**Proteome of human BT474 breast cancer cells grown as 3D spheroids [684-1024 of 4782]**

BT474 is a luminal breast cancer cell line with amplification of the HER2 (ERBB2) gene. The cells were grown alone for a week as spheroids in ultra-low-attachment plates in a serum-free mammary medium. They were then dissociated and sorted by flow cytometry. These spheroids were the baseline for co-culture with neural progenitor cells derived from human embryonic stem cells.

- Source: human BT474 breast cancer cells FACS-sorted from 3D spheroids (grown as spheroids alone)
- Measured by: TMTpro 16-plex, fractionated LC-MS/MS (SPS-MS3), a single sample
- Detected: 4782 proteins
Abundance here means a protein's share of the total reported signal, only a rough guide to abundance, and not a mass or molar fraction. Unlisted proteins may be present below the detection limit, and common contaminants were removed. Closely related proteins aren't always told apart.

| rank | gene | abundance (ppm) |
| --- | --- | --- |
| 684 | BCAT2 | 360 |
| 685 | HSPA6 | 360 |
| 686 | MKI67 | 360 |
| 687 | C1QBP | 360 |
| 688 | CUL2 | 360 |
| 689 | PPP2CB | 360 |
| 690 | GRHPR | 350 |
| 691 | SRP54 | 350 |
| 692 | KIF13B | 350 |
| 693 | NAA10 | 350 |
| 694 | PAIP1 | 350 |
| 695 | PPCS | 350 |
| 696 | RRM2 | 350 |
| 697 | STAT3 | 350 |
| 698 | LTA4H | 350 |
| 699 | AIMP1 | 350 |
| 700 | TKFC | 350 |
| 701 | IMPDH1 | 350 |
| 702 | PMPCA | 350 |
| 703 | SERPINB6 | 350 |
| 704 | SMC2 | 350 |
| 705 | WDR1 | 340 |
| 706 | PPM1G | 340 |
| 707 | PFKL | 340 |
| 708 | ACTL6A | 340 |
| 709 | ECHS1 | 340 |
| 710 | MVD | 340 |
| 711 | ABCE1 | 340 |
| 712 | GGH | 340 |
| 713 | GET4 | 340 |
| 714 | ANK3 | 340 |
| 715 | PRCP | 340 |
| 716 | RPL10 | 340 |
| 717 | OPA1 | 340 |
| 718 | UBA2 | 340 |
| 719 | SNRPA1 | 330 |
| 720 | PHGDH | 330 |
| 721 | EWSR1 | 330 |
| 722 | PPID | 330 |
| 723 | RPL15 | 330 |
| 724 | ZC3HAV1 | 330 |
| 725 | NELFE | 330 |
| 726 | UBE2V1 | 330 |
| 727 | MYO1B | 330 |
| 728 | MAN2B1 | 330 |
| 729 | YWHAH | 330 |
| 730 | TAF15 | 330 |
| 731 | ROCK2 | 330 |
| 732 | GSR | 330 |
| 733 | POR | 330 |
| 734 | TRA2A | 330 |
| 735 | MRE11 | 330 |
| 736 | NUP155 | 330 |
| 737 | AP2A1 | 330 |
| 738 | DDX27 | 330 |
| 739 | UMPS | 330 |
| 740 | LANCL1 | 330 |
| 741 | PDAP1 | 330 |
| 742 | TGM2 | 330 |
| 743 | ACSF2 | 330 |
| 744 | GYG1 | 330 |
| 745 | MARS1 | 330 |
| 746 | ECI2 | 320 |
| 747 | NPLOC4 | 320 |
| 748 | SF3A2 | 320 |
| 749 | ISOC1 | 320 |
| 750 | INPP4B | 320 |
| 751 | CELF1 | 320 |
| 752 | GPD1L | 320 |
| 753 | SEPTIN11 | 320 |
| 754 | DBN1 | 320 |
| 755 | CPNE3 | 320 |
| 756 | MAPK1 | 320 |
| 757 | GSTP1 | 320 |
| 758 | H2AX | 320 |
| 759 | PLEKHF2 | 320 |
| 760 | ACIN1 | 320 |
| 761 | ME1 | 320 |
| 762 | PSMD5 | 320 |
| 763 | SELENBP1 | 320 |
| 764 | RNMT | 320 |
| 765 | NACA | 320 |
| 766 | MYO1C | 320 |
| 767 | CRK | 320 |
| 768 | NAE1 | 320 |
| 769 | LRRC59 | 320 |
| 770 | SERBP1 | 320 |
| 771 | PARK7 | 320 |
| 772 | PSMB4 | 310 |
| 773 | SEPHS1 | 310 |
| 774 | SEC23IP | 310 |
| 775 | COPS2 | 310 |
| 776 | DUT | 310 |
| 777 | VAPA | 310 |
| 778 | DDX21 | 310 |
| 779 | FIP1L1 | 310 |
| 780 | RPL23 | 310 |
| 781 | COPE | 310 |
| 782 | PDXDC1 | 310 |
| 783 | UFD1 | 310 |
| 784 | SART1 | 310 |
| 785 | MAP1B | 310 |
| 786 | FAM50A | 310 |
| 787 | TPP2 | 310 |
| 788 | MAPRE1 | 310 |
| 789 | MED1 | 310 |
| 790 | EIF3D | 310 |
| 791 | HSD17B10 | 310 |
| 792 | RNPS1 | 310 |
| 793 | KIF1B | 310 |
| 794 | TSG101 | 310 |
| 795 | PC | 310 |
| 796 | PTGES2 | 310 |
| 797 | SEPTIN2 | 310 |
| 798 | TXLNA | 310 |
| 799 | GIPC1 | 300 |
| 800 | RPL6 | 300 |
| 801 | UFL1 | 300 |
| 802 | TBC1D15 | 300 |
| 803 | DRG1 | 300 |
| 804 | RPL9 | 300 |
| 805 | MMUT | 300 |
| 806 | RPS7 | 300 |
| 807 | CSNK2A2 | 300 |
| 808 | U2AF2 | 300 |
| 809 | MAT2B | 300 |
| 810 | PITPNB | 300 |
| 811 | AKR7A2 | 300 |
| 812 | XPNPEP1 | 300 |
| 813 | MCTS1 | 300 |
| 814 | CAPZA2 | 300 |
| 815 | CSTF3 | 300 |
| 816 | CTNNB1 | 300 |
| 817 | ACTR1A | 300 |
| 818 | PABPN1 | 300 |
| 819 | OXCT1 | 300 |
| 820 | NSFL1C | 300 |
| 821 | ANXA11 | 300 |
| 822 | BUB3 | 300 |
| 823 | GNAS | 300 |
| 824 | RPL17 | 300 |
| 825 | CTSA | 300 |
| 826 | SNW1 | 300 |
| 827 | TIA1 | 300 |
| 828 | CRKL | 300 |
| 829 | PKLR | 300 |
| 830 | RPAP3 | 290 |
| 831 | SARS2 | 290 |
| 832 | MTREX | 290 |
| 833 | CAB39 | 290 |
| 834 | GIGYF2 | 290 |
| 835 | MSI2 | 290 |
| 836 | BCKDHA | 290 |
| 837 | SLK | 290 |
| 838 | OGA | 290 |
| 839 | GLO1 | 290 |
| 840 | PCBP2 | 290 |
| 841 | ABCF3 | 290 |
| 842 | COPS5 | 290 |
| 843 | GLB1 | 290 |
| 844 | GAA | 290 |
| 845 | SUGT1 | 290 |
| 846 | NAP1L4 | 290 |
| 847 | SUMF2 | 290 |
| 848 | MCCC2 | 290 |
| 849 | EIF3L | 290 |
| 850 | LSM6 | 290 |
| 851 | RPL38 | 290 |
| 852 | MYG1 | 290 |
| 853 | NDUFV1 | 280 |
| 854 | PSMD14 | 280 |
| 855 | MOB1B | 280 |
| 856 | TBCD | 280 |
| 857 | SRSF4 | 280 |
| 858 | CBX5 | 280 |
| 859 | RPS8 | 280 |
| 860 | SERPINB1 | 280 |
| 861 | NIPSNAP2 | 280 |
| 862 | NIT2 | 280 |
| 863 | CD2AP | 280 |
| 864 | PSMD7 | 280 |
| 865 | IWS1 | 280 |
| 866 | RPL27 | 280 |
| 867 | ALCAM | 280 |
| 868 | RMDN1 | 280 |
| 869 | RBM12B | 280 |
| 870 | SHTN1 | 280 |
| 871 | TPM4 | 280 |
| 872 | UBR4 | 280 |
| 873 | RPS10-NUDT3 | 280 |
| 874 | PLOD1 | 280 |
| 875 | PSMG2 | 280 |
| 876 | ATP6V1E1 | 280 |
| 877 | SPR | 280 |
| 878 | SON | 280 |
| 879 | NUP214 | 280 |
| 880 | PLIN3 | 280 |
| 881 | DDX42 | 270 |
| 882 | RNF20 | 270 |
| 883 | DNPEP | 270 |
| 884 | PHPT1 | 270 |
| 885 | UBE2N | 270 |
| 886 | CHORDC1 | 270 |
| 887 | RABL6 | 270 |
| 888 | GLRX3 | 270 |
| 889 | QDPR | 270 |
| 890 | PAF1 | 270 |
| 891 | NAA50 | 270 |
| 892 | HMGB3 | 270 |
| 893 | S100A13 | 270 |
| 894 | MAGOHB | 270 |
| 895 | ALDH18A1 | 270 |
| 896 | WASHC2A | 270 |
| 897 | UCHL5 | 270 |
| 898 | EFHD2 | 270 |
| 899 | RBM10 | 270 |
| 900 | LUC7L2 | 270 |
| 901 | DPYSL3 | 270 |
| 902 | CTBP1 | 270 |
| 903 | ADH5 | 270 |
| 904 | EXOC7 | 270 |
| 905 | PPP1R13L | 270 |
| 906 | UGP2 | 270 |
| 907 | FLII | 270 |
| 908 | ARPC5L | 270 |
| 909 | RPL21 | 270 |
| 910 | SRP68 | 270 |
| 911 | RPL23A | 270 |
| 912 | NT5DC1 | 270 |
| 913 | GRSF1 | 260 |
| 914 | DNAJA2 | 260 |
| 915 | TUBB | 260 |
| 916 | ABAT | 260 |
| 917 | CCNK | 260 |
| 918 | RAB5C | 260 |
| 919 | HAT1 | 260 |
| 920 | PHB2 | 260 |
| 921 | ADD1 | 260 |
| 922 | UBC | 260 |
| 923 | ABCF1 | 260 |
| 924 | CAPNS1 | 260 |
| 925 | PMVK | 260 |
| 926 | PHB1 | 260 |
| 927 | PSMC4 | 260 |
| 928 | CC2D1A | 260 |
| 929 | RPL35A | 260 |
| 930 | AP3B1 | 260 |
| 931 | MRTO4 | 260 |
| 932 | EIF2B1 | 260 |
| 933 | NUDCD3 | 260 |
| 934 | KIF1A | 260 |
| 935 | SRCIN1 | 260 |
| 936 | ACOX1 | 260 |
| 937 | FARSB | 260 |
| 938 | NLN | 260 |
| 939 | ERO1A | 260 |
| 940 | TXNRD1 | 260 |
| 941 | CPSF3 | 260 |
| 942 | RBM39 | 260 |
| 943 | PRP4K | 260 |
| 944 | TUBB4B | 250 |
| 945 | TUBB6 | 250 |
| 946 | PLOD3 | 250 |
| 947 | PEBP1 | 250 |
| 948 | RAB7A | 250 |
| 949 | BRD4 | 250 |
| 950 | USP9X | 250 |
| 951 | PTPN23 | 250 |
| 952 | PSMB3 | 250 |
| 953 | RFC4 | 250 |
| 954 | EIF3G | 250 |
| 955 | ASPH | 250 |
| 956 | S100A11 | 250 |
| 957 | PAPSS1 | 250 |
| 958 | NDUFS3 | 250 |
| 959 | ARPC3 | 250 |
| 960 | RPL22 | 250 |
| 961 | TES | 250 |
| 962 | SNX27 | 250 |
| 963 | PICALM | 250 |
| 964 | RPL13A | 250 |
| 965 | CAST | 250 |
| 966 | FTSJ3 | 250 |
| 967 | CUL4B | 250 |
| 968 | CMTR1 | 250 |
| 969 | PLCB3 | 250 |
| 970 | ASAH1 | 250 |
| 971 | RBM17 | 250 |
| 972 | SLC25A6 | 250 |
| 973 | PIP4K2C | 250 |
| 974 | COPS6 | 250 |
| 975 | CAPZA1 | 250 |
| 976 | RBM47 | 250 |
| 977 | RAB2A | 250 |
| 978 | ERC1 | 250 |
| 979 | PIN4 | 250 |
| 980 | RPL11 | 250 |
| 981 | SMC4 | 250 |
| 982 | RALB | 250 |
| 983 | PGLS | 250 |
| 984 | PITRM1 | 240 |
| 985 | TBCE | 240 |
| 986 | MAPK14 | 240 |
| 987 | MAPK3 | 240 |
| 988 | SRSF5 | 240 |
| 989 | DLG1 | 240 |
| 990 | LARP1 | 240 |
| 991 | RAD23B | 240 |
| 992 | STK24 | 240 |
| 993 | NUDT5 | 240 |
| 994 | CPSF1 | 240 |
| 995 | RPL18 | 240 |
| 996 | THUMPD1 | 240 |
| 997 | NIPSNAP3A | 240 |
| 998 | GRB2 | 240 |
| 999 | ATXN10 | 240 |
| 1000 | PCK2 | 240 |
| 1001 | RHOC | 240 |
| 1002 | CARS2 | 240 |
| 1003 | NAXE | 240 |
| 1004 | FAF1 | 240 |
| 1005 | CORO1B | 240 |
| 1006 | SNRPF | 240 |
| 1007 | SLIRP | 240 |
| 1008 | RTF1 | 240 |
| 1009 | TARDBP | 240 |
| 1010 | SRSF8 | 240 |
| 1011 | CAPG | 240 |
| 1012 | HNRNPA0 | 240 |
| 1013 | UQCRC2 | 240 |
| 1014 | FAM83H | 240 |
| 1015 | PPP2R5D | 240 |
| 1016 | SEC23A | 240 |
| 1017 | MANBA | 240 |
| 1018 | CUL5 | 240 |
| 1019 | KYAT3 | 240 |
| 1020 | TTLL12 | 240 |
| 1021 | COPZ1 | 240 |
| 1022 | TIPRL | 230 |
| 1023 | CBR1 | 230 |
| 1024 | DARS2 | 230 |